## Arabidopsis thaliana ERG – GTP-binding protein ERG [O82653]

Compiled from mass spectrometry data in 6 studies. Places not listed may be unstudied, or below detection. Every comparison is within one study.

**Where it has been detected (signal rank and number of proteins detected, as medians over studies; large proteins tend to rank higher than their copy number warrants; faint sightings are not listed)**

- mature pollen — #2500 of 3700 (1 study)
- cell suspension culture — #3000 of 4800 (1 study)

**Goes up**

- ciaf1-1 mutant vs wild type Col-0 — leaves of mature rosette of Arabidopsis thaliana — 1.4x (n=2)
- lon1-1 mutant vs wild type Col-0 — 8-day-old dark-grown seedlings of Arabidopsis thaliana — quantified only in lon1-1 mutant (n=3)

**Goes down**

- ctu2 mutant vs wild type — roots of 15-day-old Arabidopsis thaliana seedlings — 1.5x (n=6)

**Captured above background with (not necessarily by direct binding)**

- mtIF3-HA pull-down vs wild-type control pull-down — anti-HA pull-downs from mitochondria purified from Arabidopsis thaliana — quantified only in mtIF3-HA (n=2)